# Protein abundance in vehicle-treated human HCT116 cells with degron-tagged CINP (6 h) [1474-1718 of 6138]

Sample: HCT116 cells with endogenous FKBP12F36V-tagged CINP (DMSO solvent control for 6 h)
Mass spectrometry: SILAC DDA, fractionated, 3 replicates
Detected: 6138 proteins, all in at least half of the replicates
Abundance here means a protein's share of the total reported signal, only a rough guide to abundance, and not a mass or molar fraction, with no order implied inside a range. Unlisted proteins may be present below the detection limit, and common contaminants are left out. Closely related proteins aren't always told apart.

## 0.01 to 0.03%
AARSD1 – Alanyl-tRNA editing protein Aarsd1
AATF – Protein AATF
ABCD3 – ATP-binding cassette sub-family D member 3
ACADM – Medium-chain specific acyl-CoA dehydrogenase, mitochondrial
ACOT13 – Acyl-coenzyme A thioesterase 13
ADSS2 – Adenylosuccinate synthetase isozyme 2
AFDN – Afadin
AGFG1 – Arf-GAP domain and FG repeat-containing protein 1
AHCYL1 – S-adenosylhomocysteine hydrolase-like protein 1
AKAP8 – A-kinase anchor protein 8
ANKHD1 – Ankyrin repeat and KH domain-containing protein 1
ARGLU1 – Arginine and glutamate-rich protein 1
ARID1A – AT-rich interactive domain-containing protein 1A
ARPC4 – Actin-related protein 2/3 complex subunit 4
ASAH1 – Acid ceramidase
ATP2B4 – Plasma membrane calcium-transporting ATPase 4
BLVRA – Biliverdin reductase A
BRAT1 – Integrator complex assembly factor BRAT1
BSG – Basigin
BTF3 – Transcription factor BTF3
BUB3 – Mitotic checkpoint protein BUB3
C8orf33 – UPF0488 protein C8orf33
CCDC6 – Coiled-coil domain-containing protein 6
CDCP1 – CUB domain-containing protein 1
CHAMP1 – Chromosome alignment-maintaining phosphoprotein 1
CHMP1A – Charged multivesicular body protein 1A
CIRBP – Cold-inducible RNA-binding protein
CISD1 – CDGSH iron-sulfur domain-containing protein 1
CISD2 – CDGSH iron-sulfur domain-containing protein 2
CLIC3 – Chloride intracellular channel protein 3
CLPTM1 – Putative lipid scramblase CLPTM1
CMBL – Carboxymethylenebutenolidase homolog
COX5A – Cytochrome c oxidase subunit 5A, mitochondrial
COX6B1 – Cytochrome c oxidase subunit 6B1
CPD – Carboxypeptidase D
CPNE1 – Copine-1
CPSF7 – Cleavage and polyadenylation specificity factor subunit 7
CRIP1 – Cysteine-rich protein 1
CTBP2 – C-terminal-binding protein 2
CTNNBL1 – Beta-catenin-like protein 1
CUL4B – Cullin-4B
DAG1 – Dystroglycan 1
DARS2 – Aspartate--tRNA ligase, mitochondrial
DDB2 – DNA damage-binding protein 2
DDX10 – Probable ATP-dependent RNA helicase DDX10
DDX56 – Probable ATP-dependent RNA helicase DDX56
DHCR7 – 7-dehydrocholesterol reductase
DLG1 – Disks large homolog 1
DNAJA3 – DnaJ homolog subfamily A member 3, mitochondrial
DNAJC1 – DnaJ homolog subfamily C member 1
DOCK5 – Dedicator of cytokinesis protein 5
DOCK7 – Dedicator of cytokinesis protein 7
DRG1 – Developmentally-regulated GTP-binding protein 1
EDF1 – Endothelial differentiation-related factor 1
EEA1 – Early endosome antigen 1
EEF1A2 – Elongation factor 1-alpha 2
EGFR – Epidermal growth factor receptor
EIF1AX/EIF1AY – Eukaryotic translation initiation factor 1A, X-chromosomal
EIF2A – Eukaryotic translation initiation factor 2A
EMC1 – ER membrane protein complex subunit 1
EML4 – Echinoderm microtubule-associated protein-like 4
ENAH – Protein enabled homolog
ENO2 – Gamma-enolase
ENY2 – Transcription and mRNA export factor ENY2
EPS15L1 – Epidermal growth factor receptor substrate 15-like 1
ESRP1 – Epithelial splicing regulatory protein 1
ESYT2 – Extended synaptotagmin-2
EXOSC3 – Exosome complex component RRP40
EXOSC6 – Exosome complex component MTR3
F11R – Junctional adhesion molecule A
FAM98B – Protein FAM98B
FOXK1 – Forkhead box protein K1
GATAD2A – Transcriptional repressor p66-alpha
GBF1 – Golgi-specific brefeldin A-resistance guanine nucleotide exchange factor 1
GDA – Guanine deaminase
GDAP1 – Ganglioside-induced differentiation-associated protein 1
GNAI2 – Guanine nucleotide-binding protein G(i) subunit alpha-2
GNL1 – Guanine nucleotide-binding protein-like 1
GNPDA1 – Glucosamine-6-phosphate deaminase 1
GPD1L – Glycerol-3-phosphate dehydrogenase 1-like protein
GPHN – Gephyrin
GPS1 – COP9 signalosome complex subunit 1
GRWD1 – Glutamate-rich WD repeat-containing protein 1
GTF2F1 – General transcription factor IIF subunit 1
GTF3C4 – General transcription factor 3C polypeptide 4
HACD3 – Very-long-chain (3R)-3-hydroxyacyl-CoA dehydratase 3
HAT1 – Histone acetyltransferase type B catalytic subunit
HBS1L – HBS1-like protein
HDAC2 – Histone deacetylase 2
HDGFL2 – Hepatoma-derived growth factor-related protein 2
HM13 – Signal peptide peptidase
HMGCS1 – Hydroxymethylglutaryl-CoA synthase, cytoplasmic
HMGN4 – High mobility group nucleosome-binding domain-containing protein 4
IDI1 – Isopentenyl-diphosphate Delta-isomerase 1
ILKAP – Integrin-linked kinase-associated serine/threonine phosphatase 2C
ILVBL – 2-hydroxyacyl-CoA lyase 2
IMP4 – U3 small nucleolar ribonucleoprotein protein IMP4
IQGAP3 – Ras GTPase-activating-like protein IQGAP3
ISG15 – Ubiquitin-like protein ISG15
IST1 – IST1 homolog
ITPA – Inosine triphosphate pyrophosphatase
JPT1 – Jupiter microtubule associated homolog 1
KIF2A – Kinesin-like protein
KIF4A – Chromosome-associated kinesin KIF4A
LAMP1 – Lysosome-associated membrane glycoprotein 1
LARP4 – La-related protein 4
LGALS3 – Galectin-3
LLGL2 – LLGL scribble cell polarity complex component 2
LMAN2 – Vesicular integral-membrane protein VIP36
LSM3 – U6 snRNA-associated Sm-like protein LSm3
LSR – Lipolysis-stimulated lipoprotein receptor
LUC7L3 – Luc7-like protein 3
LYPLA1 – Acyl-protein thioesterase 1
MAP1S – Microtubule-associated protein 1S
MBNL1 – Muscleblind-like protein 1
MCAM – Cell surface glycoprotein MUC18
ME1 – NADP-dependent malic enzyme
MGME1 – Mitochondrial genome maintenance exonuclease 1
MRPL19 – Large ribosomal subunit protein bL19m
MRPL39 – Large ribosomal subunit protein mL39
MRPL46 – Large ribosomal subunit protein mL46
MRPS18B – Small ribosomal subunit protein mS40
MRPS2 – Small ribosomal subunit protein uS2m
MRPS26 – Small ribosomal subunit protein mS26
MRPS5 – Small ribosomal subunit protein uS5m
MRPS6 – Small ribosomal subunit protein bS6m
MTPAP – Poly(A) RNA polymerase, mitochondrial
MTX1 – Metaxin-1
MYDGF – Myeloid-derived growth factor
NANS – N-acetylneuraminate-9-phosphate synthase
NCAPH2 – Condensin-2 complex subunit H2
NCKAP1 – Nck-associated protein 1
NCLN – BOS complex subunit NCLN
NDRG3 – Protein NDRG3
NDUFA5 – NADH dehydrogenase [ubiquinone] 1 alpha subcomplex subunit 5
NDUFB4 – NADH dehydrogenase [ubiquinone] 1 beta subcomplex subunit 4
NELFCD – Negative elongation factor C/D
NFS1 – Cysteine desulfurase
NIPSNAP2 – Protein NipSnap homolog 2
NIT2 – Omega-amidase NIT2
NKRF – NF-kappa-B-repressing factor
NOP16 – Nucleolar protein 16
NPC2 – NPC intracellular cholesterol transporter 2
NPM3 – Nucleoplasmin-3
NUCB2 – Nucleobindin-2
OCIAD1 – OCIA domain-containing protein 1
OGFR – Opioid growth factor receptor
OSBP – Oxysterol-binding protein 1
OSBPL8 – Oxysterol-binding protein-related protein 8
PAFAH1B2 – Platelet-activating factor acetylhydrolase IB subunit alpha2
PARN – Poly(A)-specific ribonuclease PARN
PBK – Lymphokine-activated killer T-cell-originated protein kinase
PCM1 – Pericentriolar material 1
PDCD10 – Programmed cell death protein 10
PDXDC1 – Pyridoxal-dependent decarboxylase domain-containing protein 1
PFDN6 – Prefoldin subunit 6
PGLS – 6-phosphogluconolactonase
PGM2 – Phosphopentomutase
PGP – Glycerol-3-phosphate phosphatase
PI4K2A – Phosphatidylinositol 4-kinase type 2-alpha
PLRG1 – Pleiotropic regulator 1
POLDIP2 – Polymerase delta-interacting protein 2
POLR1E – DNA-directed RNA polymerase I subunit RPA49
POLR2E – DNA-directed RNA polymerases I, II, and III subunit RPABC1
PPAN – Suppressor of SWI4 1 homolog
PPFIBP1 – Liprin-beta-1
PPP1R10 – Serine/threonine-protein phosphatase 1 regulatory subunit 10
PPP2R2A – Serine/threonine-protein phosphatase 2A 55 kDa regulatory subunit B alpha isoform
PRKACA – cAMP-dependent protein kinase catalytic subunit alpha
PRKAR2A – cAMP-dependent protein kinase type II-alpha regulatory subunit
PRPS2/PRPS1 – Ribose-phosphate pyrophosphokinase 2
PSMB3 – Proteasome subunit beta type-3
PTCD1 – Pentatricopeptide repeat-containing protein 1, mitochondrial
PTER – N-acetyltaurine hydrolase
PTPA – Serine/threonine-protein phosphatase 2A activator
RAB2A – Ras-related protein Rab-2A
RAB8A – Ras-related protein Rab-8A
RALA – Ras-related protein Ral-A
RALB – Ras-related protein Ral-B
RBBP6 – E3 ubiquitin-protein ligase RBBP6
RBM10 – RNA-binding protein 10
RBM17 – Splicing factor 45
RBM26 – RNA-binding protein 26
RDH13 – Retinol dehydrogenase 13
RELA – Transcription factor p65
REPS1 – RalBP1-associated Eps domain-containing protein 1
RFC1 – Replication factor C subunit 1
RFC5 – Replication factor C subunit 5
RIOX2 – Ribosomal oxygenase 2
RNF40 – E3 ubiquitin-protein ligase BRE1B
RPA2 – Replication protein A 32 kDa subunit
RPA3 – Replication protein A 14 kDa subunit
RPL22 – Large ribosomal subunit protein eL22
RPRD1A – Regulation of nuclear pre-mRNA domain-containing protein 1A
RRM2 – Ribonucleoside-diphosphate reductase subunit M2
S100A13 – Protein S100-A13
SAP18 – Histone deacetylase complex subunit SAP18
SEPHS1 – Selenide, water dikinase 1
SERPINB6 – Serpin B6
SERPINB9 – Serpin B9
SFXN3 – Sideroflexin-3
SH3GL1 – Endophilin-A2
SKIC8 – Superkiller complex protein 8
SLC16A1 – Monocarboxylate transporter 1
SMARCC2 – SWI/SNF complex subunit SMARCC2
SMARCD2 – SWI/SNF-related matrix-associated actin-dependent regulator of chromatin subfamily D member 2
SMC2 – Structural maintenance of chromosomes protein 2
SPTLC1 – Serine palmitoyltransferase 1
SQLE – Squalene monooxygenase
SRP54 – Signal recognition particle subunit SRP54
SRPK1 – SRSF protein kinase 1
SRPRA – Signal recognition particle receptor subunit alpha
SRPRB – Signal recognition particle receptor subunit beta
SSR1 – Translocon-associated protein subunit alpha
STMN2 – Stathmin-2
SULT1A4/SULT1A3 – Sulfotransferase 1A4
SUPV3L1 – ATP-dependent RNA helicase SUPV3L1, mitochondrial
SURF4 – Surfeit locus protein 4
TBCB – Tubulin-folding cofactor B
TEX10 – Testis-expressed protein 10
THOC2 – THO complex subunit 2
TKFC – Triokinase/FMN cyclase
TPD52 – Tumor protein D52
TRMT1 – tRNA (guanine(26)-N(2))-dimethyltransferase
TRUB1 – Pseudouridylate synthase TRUB1
TSG101 – Tumor susceptibility gene 101 protein
TUBA4A – Tubulin alpha-4A chain
UBA3 – NEDD8-activating enzyme E1 catalytic subunit
UBE2O – (E3-independent) E2 ubiquitin-conjugating enzyme
UBR5 – E3 ubiquitin-protein ligase UBR5
UCHL5 – Ubiquitin carboxyl-terminal hydrolase
UGP2 – UTP--glucose-1-phosphate uridylyltransferase
USP11 – Ubiquitin carboxyl-terminal hydrolase 11
USP15 – Ubiquitin carboxyl-terminal hydrolase 15
UTP20 – Small subunit processome component 20 homolog
VAPB – Vesicle-associated membrane protein-associated protein B/C
VPS26A – Vacuolar protein sorting-associated protein 26A
VPS4B – Vacuolar protein sorting-associated protein 4B
VRK1 – Serine/threonine-protein kinase VRK1
VWA8 – von Willebrand factor A domain-containing protein 8
WDR55 – WD repeat-containing protein 55
WDR77 – Methylosome protein WDR77
YARS2 – Tyrosine--tRNA ligase, mitochondrial
YWHAB – 14-3-3 protein beta/alpha
ZMPSTE24 – CAAX prenyl protease 1 homolog